## GM3 24:1

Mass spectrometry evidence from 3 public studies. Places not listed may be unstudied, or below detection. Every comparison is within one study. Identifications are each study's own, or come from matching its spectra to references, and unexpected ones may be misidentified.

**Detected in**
- epididymal adipose tissue (Mus musculus); 1 study
- liver (Mus musculus); 1 study
- skeletal muscle (Mus musculus); 1 study
- entorhinal cortex (Mus musculus); 1 study
- primary visual cortex (Mus musculus); 1 study

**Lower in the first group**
- femoral muscle of male C57BL/6J mice | aged (112 weeks) vs young (8 weeks) | 2.8-fold (n=5)